== Mus musculus Alpha-1,2-mannosyltransferase ALG9 (Alg9) ==

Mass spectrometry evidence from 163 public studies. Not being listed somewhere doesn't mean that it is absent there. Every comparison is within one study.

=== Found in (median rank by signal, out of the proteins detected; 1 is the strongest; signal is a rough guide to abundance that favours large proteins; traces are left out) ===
• subcutaneous adipose tissue [#1800 of 8700 (1 study)]
• small intestine epithelium [#1400 of 4900 (1 study)]
• visceral adipose tissue [#1900 of 8700 (1 study)]
• E0771 cells [#1700 of 6000 (1 study)]
• pancreas [#2200 of 7400 (2 studies, 2100 to 2200)]
• cancer-associated fibroblasts [#1900 of 5500 (1 study)]
• MIN6 cells [#2500 of 8300 (1 study)]
• retina [#2300 of 5900 (2 studies, 1600 to 3000)]
• hepatocytes [#2500 of 7100 (2 studies, 2100 to 2900)]
• mini-oocytes [#2400 of 6000 (1 study)]
• colon epithelium (Mus musculus with Citrobacter rodentium) [#2500 of 6300 (1 study)]
• Paneth cells (Mus musculus with Salmonella enterica) [#2100 of 4600 (1 study)]
• Paneth cells [#2200 of 4600 (1 study)]
• colon epithelial cells [#2800 of 6800 (3 studies, 1700 to 3500)]
• proximal colon [#2800 of 5900 (1 study)]
• muscle stem cells [#2800 of 5900 (2 studies, 2600 to 3000)]
• gonadal white adipocytes [#3300 of 7600 (1 study)]
• large intestine [#3200 of 7300 (1 study)]
• brain endothelial cells [#2900 of 5800 (2 studies, 2600 to 3100)]
• skeletal muscle [#3100 of 6600 (2 studies, 2700 to 3500)]
• gastric epithelial cells [#2500 of 4400 (1 study)]
• stomach [#3400 of 7700 (3 studies, 3200 to 4600)]
• round spermatids [#3200 of 7000 (1 study)]
• IMG microglial cells [#3400 of 7700 (2 studies, 2800 to 4100)]
• Neuro-2a cells [#3400 of 7200 (2 studies, 2900 to 3800)]
• cortical neurons [#3300 of 6900 (3 studies, 3200 to 4000)]
• intestinal epithelial cells [#3400 of 7300 (1 study)]
• colon [#3700 of 8200 (4 studies, 2600 to 4600)]
• cultured microglia [#3400 of 7000 (1 study)]
• spinal cord stem cell cultures [#2900 of 4900 (1 study)]
• embryonic fibroblasts [#3800 of 8200 (5 studies, 2300 to 4700)]
• lung [#3800 of 7900 (5 studies, 3300 to 5400)]
• microglia [#3400 of 6300 (7 studies, 380 to 4000)]
• sperm [#2900 of 4600 (2 studies, 2600 to 3200)]
• epididymal white adipose tissue [#3500 of 6700 (2 studies, 3000 to 4000)]
• NIH-3T3 cells [#3600 of 6800 (2 studies, 2500 to 4600)]
• MEF cells [#3100 of 5100 (1 study)]
• liver-recruited macrophages [#3000 of 4600 (1 study)]
• CD4+ T cells [#3700 of 7100 (3 studies, 2400 to 5500)]
• spinal cord macrophages [#4100 of 8400 (1 study)]
• liver [#3600 of 6400 (25 studies, middle half 3200 to 3900)]
• fibroblasts [#4000 of 7900 (1 study)]
• NSC-34 cells [#3600 of 6300 (1 study)]
• T cells [#3800 of 6800 (2 studies, 3400 to 4100)]
• testis [#4200 of 8400 (3 studies, 4100 to 6000)]
• jejunum [#4100 of 7600 (2 studies, 2500 to 5600)]
• forebrain excitatory neurons [#3200 of 4700 (1 study)]
• gonadal adipose tissue [#3800 of 6400 (1 study)]
• small intestine [#3900 of 6900 (1 study)]
• hematopoietic progenitor cells [#3900 of 6600 (1 study)]
• Ba/F3 cells [#3300 of 4900 (1 study)]
• aorta [#3300 of 4800 (1 study)]
• cerebral cortex [#4000 of 7100 (2 studies, 3900 to 4200)]
• forebrain [#4200 of 7600 (1 study)]
• BV-2 cells [#4100 of 7100 (2 studies, 2900 to 5300)]
• pancreatic islets [#4200 of 7200 (4 studies, 3600 to 4700)]
• adipose tissue [#4000 of 6500 (1 study)]
• distal colon [#3800 of 6000 (1 study)]
• cortical astrocytes [#4100 of 6500 (1 study)]
• glomeruli [#5000 of 9700 (1 study)]
• subcutaneous white adipose tissue [#4200 of 7100 (2 studies, 3800 to 4700)]
• bone marrow-derived macrophages [#4500 of 7800 (3 studies, 3900 to 5200)]
• hepatoma cells [#4700 of 8600 (1 study)]
• ileum [#4000 of 6100 (1 study)]
• peritoneal macrophages [#4200 of 6800 (1 study)]
• primary neurons [#4900 of 9200 (1 study)]
• spleen [#4800 of 8300 (5 studies, 4100 to 5500)]
• kidney [#4500 of 7400 (7 studies, 3200 to 5300)]
• hippocampus [#4300 of 6700 (4 studies, 3500 to 4400)]
• activated B cells [#4600 of 7800 (2 studies, 4600 to 4700)]
• bone marrow [#4600 of 7600 (2 studies, 4000 to 5300)]
• CD8+ T cells [#4500 of 6800 (7 studies, 1700 to 4800)]
• spermatogonia [#4700 of 7300 (1 study)]
• brain [#4800 of 7600 (6 studies, 3700 to 5900)]
• cerebellum [#4400 of 6500 (2 studies, 4000 to 4900)]
• pancreatic cancer cells [#4600 of 7100 (1 study)]
• hippocampal neurons [#4700 of 7300 (2 studies, 4300 to 5100)]
• cytotoxic T cells [#4600 of 6800 (2 studies, 4400 to 4700)]
• liver sinusoidal endothelial cells [#4500 of 6500 (1 study)]
• paw skin [#4700 of 6900 (2 studies, 4200 to 5100)]
• dorsal root ganglion [#5300 of 8800 (2 studies, 4500 to 6100)]
• pluripotent stem cells [#4700 of 7000 (1 study)]
• Hepa 1-6 cells [#5000 of 7800 (1 study)]
• kidney glomerulus [#5400 of 8800 (1 study)]
• intestine [#5200 of 8000 (1 study)]
• striatum [#5100 of 7700 (2 studies, 4500 to 5700)]
• thoracic aorta [#5200 of 7900 (1 study)]
• podocytes [#5200 of 7400 (1 study)]
• B16-F10 cells [#5100 of 7400 (1 study)]
• thalamus [#6000 of 8800 (1 study)]

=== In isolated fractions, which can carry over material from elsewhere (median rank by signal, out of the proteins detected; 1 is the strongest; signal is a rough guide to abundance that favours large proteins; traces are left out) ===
• bone marrow, membranes [#1900 of 8900 (1 study)]

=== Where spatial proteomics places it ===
• endoplasmic reticulum and golgi apparatus [E14TG2a cells]
• endoplasmic reticulum [cortical neurons]

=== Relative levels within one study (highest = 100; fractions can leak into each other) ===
• cultured microglia 100, microglia 62, BV-2 cells 21
• liver 100, kidney 63, brain 53
• fractions of 4T1 cells: 2800 g pellet 100, motile vesicles 73, blebbisomes 61, large extracellular vesicles 26, down to small extracellular vesicles 2

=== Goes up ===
• CYLD-deficient vs wild-type, day 4 of reprogramming [mouse embryonic fibroblasts and early iPSC colonies during reprogramming with Yamanaka factors]: 1.6-fold (n=3)
• 120 h vs 0 h [mouse embryonic stem cell-derived gastruloids]: quantified only in 120 h (n=3)
• hepatocyte-specific Atg7 knockout vs control [cytoplasmic fraction of livers from 3-month-old C57BL/6 mice]: 2.1-fold
• hepatocyte Atg7 knockout with p62 S351A vs control [cytoplasmic fraction of livers from 3-month-old C57BL/6 mice]: 1.7-fold
• LPS vs untreated, in ROSA control knockout cells [RAW264.7-Dox-Cas9 mouse macrophage cells with Cas9 induced by doxycycline]: 1.6-fold (n=3)
• zygotene vs leptotene spermatocytes [sorted male germ cells from mouse testis]: 1.9-fold (n=3)

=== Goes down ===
• obese vs lean mice, SEC-isolated AdEVs [adipocyte-derived extracellular vesicles from epididymal white adipose tissue of male C57BL/6J mice, isolated by size-exclusion chromatography]: 2.4-fold (n=4)
• TLR9 ligand added vs none, in Rock1 knockout B cells stimulated with anti-IgM and anti-CD40 [splenic CD23+ B cells from mice, purified and stimulated in vitro]: 1.3-fold (n=4)
• postnatal day 15 vs day 10 [oocytes isolated from mouse ovaries]: 1.9-fold (n=6)
• treated vs untreated [proximal colon of mice]: 1.6-fold (n=8)
• smooth muscle-specific LRP1 knockout vs wild type [superior mesenteric artery of 14-week-old mice]: quantified only in wild type (n=4)

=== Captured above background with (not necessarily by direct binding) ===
• PSD95 intrabody-TurboID vs control TurboID [biotinylated proteins captured from hippocampal CA1 pyramidal neurons of mice]: 2.6-fold (n=4)

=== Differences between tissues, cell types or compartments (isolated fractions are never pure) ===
• MoVes vs small EVs [extracellular vesicles from mouse 4T1 breast cancer cells]: 28-fold higher (n=3)
• MoVes vs large EVs [extracellular vesicles from mouse 4T1 breast cancer cells]: 2.3-fold higher (n=3)
• liver vs brain [Mus musculus]: 1.9-fold higher (n=2)